## Metabolites detected in blood plasma of obese human adults with peripheral neuropathy (1 to 340 of 681)

Plasma from obese adults with a diagnosis of peripheral neuropathy was profiled by untargeted LC-MS/MS metabolomics, with reverse phase chromatography and positive electrospray ionization. Peripheral neuropathy damages the nerves of the limbs and causes pain and numbness. Obesity and metabolic syndrome are risk factors for it, independent of diabetes.

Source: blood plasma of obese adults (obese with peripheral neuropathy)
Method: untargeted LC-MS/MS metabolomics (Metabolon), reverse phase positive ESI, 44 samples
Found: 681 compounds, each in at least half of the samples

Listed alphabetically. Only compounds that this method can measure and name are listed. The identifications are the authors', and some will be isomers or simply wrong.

| Compound | Detected in |
| --- | --- |
| 1,2,3-Benzenetriol sulfate | 36/44 |
| 1,3,7-Trimethyluric acid | 27/44 |
| 1,3-Dimethyluric acid | 30/44 |
| 1,5-Anhydroglucitol | 44/44 |
| 1,6-Anhydroglucose | 29/44 |
| 1,7-Dimethyluric acid | 43/44 |
| 1-Carboxyethylleucine | 35/44 |
| 1-Carboxyethylphenylalanine | 44/44 |
| 1-Carboxyethylvaline | 44/44 |
| 1-Methyl-4-imidazoleacetic acid | 44/44 |
| 1-Methyl-5-imidazoleacetic acid | 39/44 |
| 1-Methyladenosine | 44/44 |
| 1-Methylhistidine | 44/44 |
| 1-Methylinosine | 44/44 |
| 1-Methylnicotinamide | 44/44 |
| 1-Methyluric acid | 41/44 |
| 1-Methylxanthine | 38/44 |
| 1-Pyrroline-5-carboxylic acid | 42/44 |
| 1-Ribosylimidazoleacetic acid (tentative) | 44/44 |
| 11beta-Hydroxyandrosterone glucuronide | 44/44 |
| 12,13-DiHOME | 31/44 |
| 13-HODE or 9-HODE | 44/44 |
| 14-HDoHE or 17-HDoHE | 27/44 |
| 16-Hydroxypalmitic acid | 44/44 |
| 16alpha-Hydroxy-DHEA 3-sulfate | 44/44 |
| 2'-Deoxyuridine | 32/44 |
| 2'-O-Methylcytidine | 37/44 |
| 2,3-Dihydroxy-5-methylthio-4-pentenoic acid (tentative) | 44/44 |
| 2,3-Dihydroxybutyric acid | 44/44 |
| 2,3-Dihydroxyisovaleric acid | 44/44 |
| 2,6-Dihydroxybenzoic acid | 44/44 |
| 2-Acetamidophenol sulfate | 27/44 |
| 2-Aminoadipic acid | 44/44 |
| 2-Aminobutyric acid | 44/44 |
| 2-Aminoheptanoic acid | 41/44 |
| 2-Aminooctanoic acid | 31/44 |
| 2-Aminophenol sulfate | 44/44 |
| 2-Hydroxy-3-methylvaleric acid | 44/44 |
| 2-Hydroxy-4-(methylthio)butanoic acid | 44/44 |
| 2-Hydroxyarachidic acid (tentative) | 44/44 |
| 2-Hydroxybutyric acid or 2-Hydroxyisobutyric acid | 44/44 |
| 2-Hydroxydecanoic acid | 44/44 |
| 2-Hydroxyglutaric acid | 44/44 |
| 2-Hydroxyhexanoic acid | 28/44 |
| 2-Hydroxyisocaproic acid | 44/44 |
| 2-Hydroxyisovaleric acid | 44/44 |
| 2-Hydroxylauric acid | 36/44 |
| 2-Hydroxymyristic acid | 44/44 |
| 2-Hydroxynervonic acid (tentative) | 44/44 |
| 2-Hydroxyoctanoic acid | 44/44 |
| 2-Hydroxypalmitic acid | 44/44 |
| 2-Hydroxyphenylacetic acid | 43/44 |
| 2-Hydroxyphytanic acid (tentative) | 44/44 |
| 2-Hydroxysebacic acid | 34/44 |
| 2-Hydroxystearic acid | 44/44 |
| 2-Isopropylmalic acid | 31/44 |
| 2-Keto-3-deoxygluconic acid | 44/44 |
| 2-Methylbutyrylglycine | 44/44 |
| 2-Methylserine | 28/44 |
| 2-Naphthol sulfate | 35/44 |
| 2-Oxoarginine (tentative) | 44/44 |
| 2-Oxobutyric acid | 44/44 |
| 2-Oxoglutaric acid | 44/44 |
| 2-Oxooctanoic acid | 44/44 |
| 2-Piperidinone | 37/44 |
| 2-Pyrrolidinone | 36/44 |
| 21-Hydroxypregnenolone disulfate | 44/44 |
| 3,4-Dihydroxybutyric acid | 44/44 |
| 3,4-Methyleneheptanoic acid | 36/44 |
| 3,7-Dimethyluric acid | 25/44 |
| 3-(3-Amino-3-carboxypropyl)uridine (tentative) | 44/44 |
| 3-(3-Hydroxyphenyl)propionic acid | 26/44 |
| 3-(4-Hydroxyphenyl)lactic acid | 44/44 |
| 3-Amino-2-piperidone | 44/44 |
| 3-Aminoisobutyric acid | 44/44 |
| 3-Hydroxy-2-ethylpropionic acid | 44/44 |
| 3-Hydroxy-3-methylglutaric acid | 44/44 |
| 3-Hydroxyadipic acid (tentative) | 44/44 |
| 3-Hydroxybutyric acid | 44/44 |
| 3-Hydroxybutyrylglycine (tentative) | 24/44 |
| 3-Hydroxydecanoic acid | 44/44 |
| 3-Hydroxydodecanedioic acid (tentative) | 37/44 |
| 3-Hydroxydodecanoic acid | 44/44 |
| 3-Hydroxyhexanoic acid | 44/44 |
| 3-Hydroxyhippuric acid | 43/44 |
| 3-Hydroxyisobutyric acid | 43/44 |
| 3-Hydroxyisovaleric acid | 44/44 |
| 3-Hydroxyisovalerylcarnitine | 43/44 |
| 3-Hydroxyoctanoic acid | 44/44 |
| 3-Hydroxyoleic acid (tentative) | 44/44 |
| 3-Hydroxypyridine sulfate | 43/44 |
| 3-Hydroxysebacic acid | 37/44 |
| 3-Hydroxystachydrine (tentative) | 29/44 |
| 3-Hydroxystearic acid | 33/44 |
| 3-Hydroxytetradecanoic acid | 43/44 |
| 3-Methoxycatechol sulfate | 42/44 |
| 3-Methoxytyramine sulfate | 22/44 |
| 3-Methoxytyrosine | 44/44 |
| 3-Methyl-2-oxobutanoic acid | 44/44 |
| 3-Methyl-2-oxopentanoic acid | 44/44 |
| 3-Methyladipic acid | 36/44 |
| 3-Methylcatechol sulfate | 41/44 |
| 3-Methylcytidine | 32/44 |
| 3-Methylglutaconic acid | 44/44 |
| 3-Methylglutaric acid or 2-Methylglutaric acid | 44/44 |
| 3-Methylglutarylcarnitine | 44/44 |
| 3-Methylhistidine | 44/44 |
| 3-Methylxanthine | 44/44 |
| 3-Phenylpropanoic acid | 33/44 |
| 3-Phosphoglyceric acid | 41/44 |
| 3-Ureidopropionic acid | 42/44 |
| 3beta,7alpha-Dihydroxy-5-cholestenoic acid | 44/44 |
| 3beta-Hydroxy-5-cholenoic acid | 24/44 |
| 3beta-Hydroxy-5-cholestenoic acid | 44/44 |
| 4-Acetamidobutanoic acid | 39/44 |
| 4-Acetylcatechol sulfate | 29/44 |
| 4-Allylcatechol sulfate | 41/44 |
| 4-Allylphenol sulfate | 44/44 |
| 4-Ethylcatechol sulfate | 27/44 |
| 4-Ethylphenyl sulfate | 44/44 |
| 4-Guanidinobutanoic acid | 32/44 |
| 4-Hydroxy-2-oxoglutaric acid | 44/44 |
| 4-Hydroxychlorothalonil | 44/44 |
| 4-Hydroxycoumarin | 28/44 |
| 4-Hydroxyglutamic acid | 26/44 |
| 4-Hydroxyhippuric acid | 44/44 |
| 4-Hydroxyphenylacetic acid | 30/44 |
| 4-Hydroxyphenylacetylglutamine | 41/44 |
| 4-Hydroxyphenylpyruvic acid | 44/44 |
| 4-Methoxyphenol sulfate | 40/44 |
| 4-Methyl-2-oxopentanoic acid | 44/44 |
| 4-Methylcatechol sulfate | 44/44 |
| 4-Methylguaiacol sulfate | 39/44 |
| 4-Pyridoxic acid | 44/44 |
| 4-Vinylphenol sulfate | 44/44 |
| 5'-Methylthioadenosine | 44/44 |
| 5,6-Dihydrouridine | 44/44 |
| 5-(Galactosylhydroxy)lysine | 36/44 |
| 5-Acetylamino-6-amino-3-methyluracil | 43/44 |
| 5-Acetylamino-6-formylamino-3-methyluracil | 39/44 |
| 5-Aminovaleric acid betaine | 44/44 |
| 5-Hydroxyhexanoic acid | 22/44 |
| 5-Hydroxylysine | 43/44 |
| 5-Methyluridine | 44/44 |
| 5alpha-Androstan-3alpha,17alpha-diol monosulfate | 22/44 |
| 5alpha-Androstane-3alpha,17beta-diol disulfate | 24/44 |
| 5alpha-Androstane-3alpha,17beta-diol monosulfate | 38/44 |
| 5alpha-Androstane-3beta,17alpha-diol disulfate | 28/44 |
| 5alpha-Androstane-3beta,17beta-diol disulfate | 44/44 |
| 5alpha-Androstane-3beta,17beta-diol monosulfate | 35/44 |
| 5alpha-Pregnane-3beta,20alpha-diol disulfate | 44/44 |
| 5alpha-Pregnane-3beta,20alpha-diol monosulfate | 42/44 |
| 5alpha-Pregnane-3beta,20beta-diol monosulfate | 44/44 |
| 6-Bromotryptophan | 44/44 |
| 6-Hydroxyindole sulfate | 44/44 |
| 6-Oxopiperidine-2-carboxylic acid | 44/44 |
| 7-Methylguanine | 44/44 |
| 7-Methyluric acid | 25/44 |
| 7-Methylxanthine | 30/44 |
| 7alpha-Hydroxy-3-oxo-4-cholestenoic acid | 44/44 |
| 8-Methoxykynurenic acid | 40/44 |
| 9,10-DiHOME | 30/44 |
| 9-Hydroxystearic acid | 40/44 |
| Acesulfame | 29/44 |
| Acetoacetic acid | 36/44 |
| Acisoga | 37/44 |
| Aconitic acid | 44/44 |
| Adenine | 44/44 |
| ADMA or SDMA | 44/44 |
| ADP | 38/44 |
| ADP-ribose | 37/44 |
| Alanine | 44/44 |
| Allantoin | 44/44 |
| Alliin | 28/44 |
| allo-Threonine | 37/44 |
| alpha-Amino-epsilon-caprolactam | 39/44 |
| alpha-CEHC sulfate | 24/44 |
| alpha-Ketoglutaramate (tentative) | 44/44 |
| alpha-Tocopherol | 44/44 |
| AMP | 44/44 |
| Androstenediol disulfate | 44/44 |
| Androstenediol monosulfate | 44/44 |
| Androsterone glucuronide | 43/44 |
| Androsterone sulfate | 44/44 |
| Arabinose | 36/44 |
| Arabitol or Xylitol | 44/44 |
| Arabonic acid or Xylonic acid | 44/44 |
| Arachidonic acid | 44/44 |
| Arachidonoylcholine | 44/44 |
| Arginine | 44/44 |
| Argininic acid (tentative) | 43/44 |
| Ascorbic acid 2-sulfate | 44/44 |
| Ascorbic acid 3-sulfate (tentative) | 44/44 |
| Asparagine | 44/44 |
| Aspartic acid | 44/44 |
| Azelaic acid | 23/44 |
| Benzoic acid | 44/44 |
| beta-Alanine | 42/44 |
| beta-Citrylglutamic acid | 44/44 |
| beta-Cryptoxanthin | 44/44 |
| Betaine | 44/44 |
| Betonicine | 25/44 |
| Bilirubin | 44/44 |
| Bilirubin (tentative) | 44/44 |
| Biliverdin | 44/44 |
| Butyric acid | 43/44 |
| Butyrylglycine | 35/44 |
| C-Glycosyltryptophan | 44/44 |
| Caffeic acid sulfate | 38/44 |
| Caffeine | 41/44 |
| CAR 10:0 | 44/44 |
| CAR 10:0;OH | 44/44 |
| CAR 10:1 | 44/44 |
| CAR 11:1 | 44/44 |
| CAR 12:0 | 44/44 |
| CAR 12:1 | 41/44 |
| CAR 14:0 | 44/44 |
| CAR 14:1 (tentative) | 44/44 |
| CAR 16:0 | 44/44 |
| CAR 16:1 (tentative) | 44/44 |
| CAR 17:0 (tentative) | 44/44 |
| CAR 18:0 | 44/44 |
| CAR 18:0;DC (tentative) | 44/44 |
| CAR 18:1 | 44/44 |
| CAR 18:1;DC (tentative) | 44/44 |
| CAR 18:1;OH | 44/44 |
| CAR 18:2 (tentative) | 44/44 |
| CAR 18:3 (tentative) | 44/44 |
| CAR 20:0 (tentative) | 43/44 |
| CAR 20:1 (tentative) | 44/44 |
| CAR 20:2 (tentative) | 44/44 |
| CAR 20:3 (tentative) | 44/44 |
| CAR 20:4 | 44/44 |
| CAR 22:0 (tentative) | 41/44 |
| CAR 22:6 (tentative) | 27/44 |
| CAR 24:0 (tentative) | 44/44 |
| CAR 24:1 (tentative) | 44/44 |
| CAR 26:0 (tentative) | 44/44 |
| CAR 26:1 (tentative) | 44/44 |
| CAR 2:0 | 44/44 |
| CAR 3:0 | 44/44 |
| CAR 4:0 | 44/44 |
| CAR 4:0;OH | 44/44 |
| CAR 5:0 | 44/44 |
| CAR 5:0;DC | 42/44 |
| CAR 6:0 | 44/44 |
| CAR 6:0;DC | 44/44 |
| CAR 6:0;OH | 43/44 |
| CAR 8:0 | 44/44 |
| CAR 8:0;DC | 29/44 |
| CAR 9:0 | 37/44 |
| Carboxyethyl-GABA | 31/44 |
| Carnitine | 44/44 |
| Carotene diol | 44/44 |
| Catechol sulfate | 44/44 |
| Chenodeoxycholic acid | 43/44 |
| Cholest-4-en-3-one | 29/44 |
| Cholesterol | 44/44 |
| Cholic acid | 44/44 |
| Choline | 44/44 |
| Cinnamoylglycine | 31/44 |
| Citraconic acid or Glutaconic acid | 44/44 |
| Citric acid | 44/44 |
| Citrulline | 44/44 |
| CMPF | 44/44 |
| CMPF (tentative) | 44/44 |
| Cortisol | 44/44 |
| Cortisone | 44/44 |
| Cortolone glucuronide | 44/44 |
| Creatine | 44/44 |
| Creatinine | 44/44 |
| Cystathionine | 23/44 |
| Cysteic acid | 35/44 |
| Cysteine | 44/44 |
| Cysteine-glutathione disulfide | 35/44 |
| Cysteinylglycine | 44/44 |
| Cysteinylglycine disulfide | 41/44 |
| Cysteinylglycine disulfide (tentative) | 44/44 |
| Cystine | 44/44 |
| Cytidine | 31/44 |
| Decadienedioic acid (tentative) | 44/44 |
| delta-CEHC | 34/44 |
| Deoxycarnitine | 44/44 |
| Deoxycholic acid | 41/44 |
| Deoxycholic acid glucuronide | 44/44 |
| Deoxycholic acid sulfate (tentative) | 41/44 |
| DHA | 44/44 |
| DHEA sulfate | 44/44 |
| Dihomo-linolenoylcholine | 38/44 |
| Dihydrocaffeic acid sulfate | 42/44 |
| Dihydroorotic acid | 35/44 |
| Dihydrothymine | 44/44 |
| Dimethyl sulfone | 30/44 |
| Dimethylglycine | 44/44 |
| Docosahexaenoylcholine | 37/44 |
| Docosanedioic acid | 44/44 |
| Dodecanedioic acid | 44/44 |
| Dopamine 3-O-sulfate | 44/44 |
| Ectoine | 24/44 |
| Eicosanedioic acid | 44/44 |
| EPA | 44/44 |
| Epiandrosterone sulfate | 44/44 |
| Ergothioneine | 44/44 |
| Erythritol | 44/44 |
| Erythronic acid (tentative) | 44/44 |
| Ethyl alpha-glucopyranoside | 41/44 |
| Ethylmalonic acid | 44/44 |
| Etiocholanolone glucuronide | 40/44 |
| Eugenol sulfate | 34/44 |
| FA 10:0 | 44/44 |
| FA 10:1 | 44/44 |
| FA 10:1 (tentative) | 44/44 |
| FA 11:1 | 44/44 |
| FA 12:0 | 44/44 |
| FA 12:1 | 44/44 |
| FA 12:1 (tentative) | 44/44 |
| FA 12:1;DC (tentative) | 43/44 |
| FA 12:2 (tentative) | 44/44 |
| FA 14:1 | 44/44 |
| FA 14:2 (tentative) | 44/44 |
| FA 15:0 | 44/44 |
| FA 16:1;DC (tentative) | 44/44 |
| FA 16:2 | 44/44 |
| FA 17:0 | 44/44 |
| FA 17:1 | 44/44 |
| FA 18:3 | 44/44 |
| FA 19:0 | 44/44 |
| FA 19:1 | 44/44 |
| FA 20:0 | 44/44 |
| FA 20:1 | 44/44 |
| FA 20:1;DC (tentative) | 44/44 |
| FA 20:2 | 44/44 |
| FA 20:3 | 44/44 |
| FA 22:1 | 44/44 |
| FA 22:2 | 44/44 |
| FA 22:3 | 43/44 |
| FA 22:4 | 44/44 |
| FA 22:5 | 44/44 |
| FA 6:0 | 44/44 |
| FA 7:0 | 40/44 |

The detected set spans amino acids and their gamma-glutamyl and N-acetyl derivatives, a long series of acylcarnitines, conjugated bile acids and steroid sulfates. It also includes exogenous compounds from food, drugs and the environment, such as caffeine metabolites, salicylate conjugates and perfluorinated alkyl acids.